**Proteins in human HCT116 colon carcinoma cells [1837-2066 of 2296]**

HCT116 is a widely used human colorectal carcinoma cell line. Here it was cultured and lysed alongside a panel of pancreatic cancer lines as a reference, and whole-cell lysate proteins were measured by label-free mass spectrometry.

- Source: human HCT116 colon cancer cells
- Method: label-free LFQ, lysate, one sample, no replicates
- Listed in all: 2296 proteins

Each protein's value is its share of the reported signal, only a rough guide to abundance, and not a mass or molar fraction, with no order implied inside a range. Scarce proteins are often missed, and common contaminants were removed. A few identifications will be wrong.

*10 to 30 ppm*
Gene,Accession,Name
AASDHPPT,Q9NRN7,L-aminoadipate-semialdehyde dehydrogenase-phosphopantetheinyl transferase
ABCD3,P28288,ATP-binding cassette sub-family D member 3
AGFG1,P52594,Arf-GAP domain and FG repeat-containing protein 1
AGPS,O00116,"Alkyldihydroxyacetonephosphate synthase, peroxisomal"
AP3M1,Q9Y2T2,AP-3 complex subunit mu-1
AP3S1,Q92572,AP-3 complex subunit sigma-1
APOE,P02649,Apolipoprotein E
ARHGEF7/ARHGEF6,Q14155,Rho guanine nucleotide exchange factor 7
ATP6V0D1,P61421,V-type proton ATPase subunit d 1
ATP6V1F,Q16864,V-type proton ATPase subunit F
ATXN2,Q99700,Ataxin-2
BLOC1S2,Q6QNY1,Biogenesis of lysosome-related organelles complex 1 subunit 2
BUD23,O43709,18S rRNA (guanine-N(7))-methyltransferase
C11orf98,E9PRG8,Uncharacterized protein C11orf98
C8orf33,Q9H7E9,UPF0488 protein C8orf33
CCAR1,Q8IX12,Cell division cycle and apoptosis regulator protein 1
CCDC51,Q96ER9,Mitochondrial potassium channel
CDK5RAP3,Q96JB5,CDK5 regulatory subunit-associated protein 3
CETN2,P41208,Centrin-2
CFAP298,P57076,Cilia- and flagella-associated protein 298
CHMP2B,Q9UQN3,Charged multivesicular body protein 2b
CHTOP,Q9Y3Y2,Chromatin target of PRMT1 protein
CLIP1,P30622,CAP-Gly domain-containing linker protein 1
CLPB,Q9H078,Mitochondrial disaggregase
CMSS1,Q9BQ75,Protein CMSS1
COA4,Q9NYJ1,"Cytochrome c oxidase assembly factor 4 homolog, mitochondrial"
COASY,Q13057,Bifunctional coenzyme A synthase
COMMD3,Q9UBI1,COMM domain-containing protein 3
COPG2,Q9UBF2,Coatomer subunit gamma-2
COPS7B,Q9H9Q2,COP9 signalosome complex subunit 7b
CPSF2,Q9P2I0,Cleavage and polyadenylation specificity factor subunit 2
CRELD2,Q6UXH1,Protein disulfide isomerase CRELD2
CRLF3,Q8IUI8,Cytokine receptor-like factor 3
CSNK1A1/CSNK1A1L,P48729,Casein kinase I isoform alpha
CSRP2,Q16527,Cysteine and glycine-rich protein 2
CSTF3,Q12996,Cleavage stimulation factor subunit 3
CTSL,P07711,Procathepsin L
CUL2,Q13617,Cullin-2
CUL3,Q13618,Cullin-3
DBR1,Q9UK59,Lariat debranching enzyme
DBT,P11182,"Lipoamide acyltransferase component of branched-chain alpha-keto acid dehydrogenase complex, mitochondrial"
DCAF1,Q9Y4B6,DDB1- and CUL4-associated factor 1
DCAF13,Q9NV06,DDB1- and CUL4-associated factor 13
DHFR/DHFR2,P00374,Dihydrofolate reductase
DHPS,P49366,Deoxyhypusine synthase
DHX36,Q9H2U1,ATP-dependent DNA/RNA helicase DHX36
DNAJA4,Q8WW22,DnaJ homolog subfamily A member 4
DNPEP,Q9ULA0,Aspartyl aminopeptidase
DOHH,Q9BU89,Deoxyhypusine hydroxylase
DPCD,Q9BVM2,Protein DPCD
DPF2,Q92785,Zinc finger protein ubi-d4
DUSP3,P51452,Dual specificity protein phosphatase 3
EIF2B3,Q9NR50,Translation initiation factor eIF2B subunit gamma
ELOVL1,Q9BW60,Very long chain fatty acid elongase 1
ELP2,Q6IA86,Elongator complex protein 2
ELP3,Q9H9T3,Elongator complex protein 3
EMC2,Q15006,ER membrane protein complex subunit 2
EML2,O95834,Echinoderm microtubule-associated protein-like 2
ESF1,Q9H501,ESF1 homolog
EXOSC1,Q9Y3B2,Exosome complex component CSL4
EXOSC5,Q9NQT4,Exosome complex component RRP46
FAM50A/FAM50B,Q14320,Protein FAM50A
FAM98A,Q8NCA5,Protein FAM98A
FTO,Q9C0B1,Alpha-ketoglutarate-dependent dioxygenase FTO
FXR2,P51116,RNA-binding protein FXR2
GNS,P15586,N-acetylglucosamine-6-sulfatase
GON7,Q9BXV9,EKC/KEOPS complex subunit GON7
GPHN,Q9NQX3,Gephyrin
GSK3A,P49840,Glycogen synthase kinase-3 alpha
GYS1,P13807,"Glycogen [starch] synthase, muscle"
H1-10,Q92522,Histone H1.10
HBS1L,Q9Y450,HBS1-like protein
HMGCL,P35914,"Hydroxymethylglutaryl-CoA lyase, mitochondrial"
HMOX2,P30519,Heme oxygenase 2
HSD17B12,Q53GQ0,Very-long-chain 3-oxoacyl-CoA reductase
HSF1/HSF2,Q00613,Heat shock factor protein 1
IK,Q13123,Protein Red
ILVBL,A1L0T0,2-hydroxyacyl-CoA lyase 2
IMPDH1,P20839,Inosine-5'-monophosphate dehydrogenase 1
IPO11,Q9UI26,Importin-11
ITGA2,P17301,Integrin alpha-2
ITGB4,P16144,Integrin beta-4
LSM1,O15116,U6 snRNA-associated Sm-like protein LSm1
MACROH2A2,Q9P0M6,Core histone macro-H2A.2
MAIP1,Q8WWC4,"m-AAA protease-interacting protein 1, mitochondrial"
MCAT,Q8IVS2,"Malonyl-CoA-acyl carrier protein transacylase, mitochondrial"
MEMO1,Q9Y316,Protein MEMO1
MIEN1,Q9BRT3,Migration and invasion enhancer 1
MIPEP,Q99797,Mitochondrial intermediate peptidase
MLLT11,Q13015,Protein AF1q
MMTAG2,Q9BU76,Multiple myeloma tumor-associated protein 2
MOB1A,Q9H8S9,MOB kinase activator 1A
MOB4,Q9Y3A3,MOB-like protein phocein
MRPL11,Q9Y3B7,Large ribosomal subunit protein uL11m
MRPL2,Q5T653,Large ribosomal subunit protein uL2m
MRPL21,Q7Z2W9,Large ribosomal subunit protein bL21m
MRPL3,P09001,Large ribosomal subunit protein uL3m
MRPL39,Q9NYK5,Large ribosomal subunit protein mL39
MRPL44,Q9H9J2,Large ribosomal subunit protein mL44
MRPL47,Q9HD33,Large ribosomal subunit protein uL29m
MRPL50,Q8N5N7,Large ribosomal subunit protein mL50
MRPL54,Q6P161,Large ribosomal subunit protein mL54
MRPS17,Q9Y2R5,Small ribosomal subunit protein uS17m
MRPS2,Q9Y399,Small ribosomal subunit protein uS2m
MRPS31,Q92665,Small ribosomal subunit protein mS31
MRPS34,P82930,Small ribosomal subunit protein mS34
MRPS5,P82675,Small ribosomal subunit protein uS5m
MRPS7,Q9Y2R9,Small ribosomal subunit protein uS7m
MT-CO1,P00395,Cytochrome c oxidase subunit 1
NAPA/NAPB,P54920,Alpha-soluble NSF attachment protein
NCAPD2,Q15021,Condensin complex subunit 1
NCDN,Q9UBB6,Neurochondrin
NCKAP1,Q9Y2A7,Nck-associated protein 1
NDE1/NDEL1,Q9NXR1,Nuclear distribution protein nudE homolog 1
NDRG3,Q9UGV2,Protein NDRG3
NDUFA10,O95299,"NADH dehydrogenase [ubiquinone] 1 alpha subcomplex subunit 10, mitochondrial"
NDUFA12,Q9UI09,NADH dehydrogenase [ubiquinone] 1 alpha subcomplex subunit 12
NDUFB4,O95168,NADH dehydrogenase [ubiquinone] 1 beta subcomplex subunit 4
NDUFS6,O75380,"NADH dehydrogenase [ubiquinone] iron-sulfur protein 6, mitochondrial"
NFKB1,P19838,Nuclear factor NF-kappa-B p105 subunit
NFU1,Q9UMS0,"NFU1 iron-sulfur cluster scaffold homolog, mitochondrial"
NGDN,Q8NEJ9,Neuroguidin
NOC3L,Q8WTT2,Nucleolar complex protein 3 homolog
NOC4L,Q9BVI4,Nucleolar complex protein 4 homolog
NOL6,Q9H6R4,Nucleolar protein 6
NOP10,Q9NPE3,H/ACA ribonucleoprotein complex subunit 3
NSDHL,Q15738,"Sterol-4-alpha-carboxylate 3-dehydrogenase, decarboxylating"
NTPCR,Q9BSD7,Cancer-related nucleoside-triphosphatase
NUCB2,P80303,Nucleobindin-2
NUDT3,O95989,Diphosphoinositol polyphosphate phosphohydrolase 1
OSTF1,Q92882,Osteoclast-stimulating factor 1
OXSR1,O95747,Serine/threonine-protein kinase OSR1
P3H1,Q32P28,Prolyl 3-hydroxylase 1
PAF1,Q8N7H5,RNA polymerase II-associated factor 1 homolog
PARVA,Q9NVD7,Alpha-parvin
PBDC1,Q9BVG4,Protein PBDC1
PCM1,Q15154,Pericentriolar material 1 protein
PDCL3,Q9H2J4,Phosducin-like protein 3
PDS5A/PDS5B,Q29RF7,Sister chromatid cohesion protein PDS5 homolog A
PEA15,Q15121,Astrocytic phosphoprotein PEA-15
PICALM/SNAP91,Q13492,Phosphatidylinositol-binding clathrin assembly protein
PKP3,Q9Y446,Plakophilin-3
PM20D2,Q8IYS1,Xaa-Arg dipeptidase
PMM2/PMM1,O15305,Phosphomannomutase 2
POFUT1,Q9H488,GDP-fucose protein O-fucosyltransferase 1
POLR2I,P36954,DNA-directed RNA polymerase II subunit RPB9
POLR2L,P62875,"DNA-directed RNA polymerases I, II, and III subunit RPABC5"
PPAN,Q9NQ55,Suppressor of SWI4 1 homolog
PPCS,Q9HAB8,Phosphopantothenate--cysteine ligase
PPP1R8,Q12972,Nuclear inhibitor of protein phosphatase 1
PPP2R5C/PPP2R5B,Q13362,Serine/threonine-protein phosphatase 2A 56 kDa regulatory subunit gamma isoform
PPP4R3A,Q6IN85,Serine/threonine-protein phosphatase 4 regulatory subunit 3A
PPP6R3,Q5H9R7,Serine/threonine-protein phosphatase 6 regulatory subunit 3
PRKAG1/PRKAG2,P54619,5'-AMP-activated protein kinase subunit gamma-1
PRKRA,O75569,Interferon-inducible double-stranded RNA-dependent protein kinase activator A
PRP4K,Q13523,Serine/threonine-protein kinase PRP4 homolog
PTBP3/PTBP2,O95758,Polypyrimidine tract-binding protein 3
PTK2,Q05397,Focal adhesion kinase 1
PTRH2,Q9Y3E5,"Peptidyl-tRNA hydrolase 2, mitochondrial"
PUS1,Q9Y606,Pseudouridylate synthase 1 homolog
PWP2,Q15269,Periodic tryptophan protein 2 homolog
PYM1,Q9BRP8,Partner of Y14 and mago
QRICH1,Q2TAL8,Transcriptional regulator QRICH1
RAB3GAP1,Q15042,Rab3 GTPase-activating protein catalytic subunit
RABGGTA,Q92696,Geranylgeranyl transferase type-2 subunit alpha
RBM15,Q96T37,RNA-binding protein 15
RBM17,Q96I25,Splicing factor 45
RBM28,Q9NW13,RNA-binding protein 28
REPS1,Q96D71,RalBP1-associated Eps domain-containing protein 1
RFC3,P40938,Replication factor C subunit 3
RGS10,O43665,Regulator of G-protein signaling 10
RLIG1,Q8N999,RNA ligase 1
RNF126,Q9BV68,E3 ubiquitin-protein ligase RNF126
RNF2,Q99496,E3 ubiquitin-protein ligase RING2
RPAP3,Q9H6T3,RNA polymerase II-associated protein 3
RPP30,P78346,Ribonuclease P protein subunit p30
RRAS,P10301,Ras-related protein R-Ras
RTCA,O00442,RNA 3'-terminal phosphate cyclase
SAAL1,Q96ER3,Protein SAAL1
SAMHD1,Q9Y3Z3,Deoxynucleoside triphosphate triphosphohydrolase SAMHD1
SAMM50,Q9Y512,Sorting and assembly machinery component 50 homolog
SAP30BP,Q9UHR5,SAP30-binding protein
SARS2,Q9NP81,"Serine--tRNA ligase, mitochondrial"
SCYL1,Q96KG9,N-terminal kinase-like protein
SDCBP,O00560,Syntenin-1
SEH1L,Q96EE3,Nucleoporin SEH1
SEPTIN8,Q92599,Septin-8
SHMT1,P34896,"Serine hydroxymethyltransferase, cytosolic"
SLC25A4,P12235,ADP/ATP translocase 1
SMN1,Q16637,Survival motor neuron protein
SPTLC2,O15270,Serine palmitoyltransferase 2
SRA1,Q9HD15,Steroid receptor RNA activator 1
STAM,Q92783,Signal transducing adapter molecule 1
SURF6,O75683,Surfeit locus protein 6
SYAP1,Q96A49,Synapse-associated protein 1
SYMPK,Q92797,Symplekin
TAB1,Q15750,TGF-beta-activated kinase 1 and MAP3K7-binding protein 1
TBC1D15,Q8TC07,TBC1 domain family member 15
TBCD,Q9BTW9,Tubulin-specific chaperone D
TFCP2/UBP1,Q12800,Alpha-globin transcription factor CP2
THG1L,Q9NWX6,Probable tRNA(His) guanylyltransferase
THUMPD1,Q9NXG2,THUMP domain-containing protein 1
TIA1,P31483,Cytotoxic granule associated RNA binding protein TIA1
TIMELESS,Q9UNS1,Protein timeless homolog
TJP2,Q9UDY2,Tight junction protein 2
TK1,P04183,"Thymidine kinase, cytosolic"
TRIM33,Q9UPN9,E3 ubiquitin-protein ligase TRIM33
TRIM47,Q96LD4,E3 ubiquitin-protein ligase TRIM47
TSTD1,Q8NFU3,Thiosulfate:glutathione sulfurtransferase
TTC27,Q6P3X3,Tetratricopeptide repeat protein 27
TXLNG/TXLNGY,Q9NUQ3,Gamma-taxilin
TYMP,P19971,Thymidine phosphorylase
UAP1L1,Q3KQV9,UDP-N-acetylhexosamine pyrophosphorylase-like protein 1
UBE2A,P49459,Ubiquitin-conjugating enzyme E2 A
UBE2D1/UBE2D4,P51668,Ubiquitin-conjugating enzyme E2 D1
UBE2E1/UBE2E3,P51965,Ubiquitin-conjugating enzyme E2 E1
UBE2G2,P60604,Ubiquitin-conjugating enzyme E2 G2
UBE3A,Q05086,Ubiquitin-protein ligase E3A
UBL4A,P11441,Ubiquitin-like protein 4A
UBLCP1,Q8WVY7,Ubiquitin-like domain-containing CTD phosphatase 1
USP39,Q53GS9,Ubiquitin carboxyl-terminal hydrolase 39
UTP14A/UTP14C,Q9BVJ6,U3 small nucleolar RNA-associated protein 14 homolog A
UTP15,Q8TED0,U3 small nucleolar RNA-associated protein 15 homolog
UTP4,Q969X6,U3 small nucleolar RNA-associated protein 4 homolog
VPS4A,Q9UN37,Vacuolar protein sorting-associated protein 4A
WASF2/WASF3,Q9Y6W5,Actin-binding protein WASF2
XRCC1,P18887,DNA repair protein XRCC1
ZFR,Q96KR1,Zinc finger RNA-binding protein
ZMPSTE24,O75844,CAAX prenyl protease 1 homolog
ZNG1C/ZNG1A/ZNG1B/…,Q5JTY5,Zinc-regulated GTPase metalloprotein activator 1C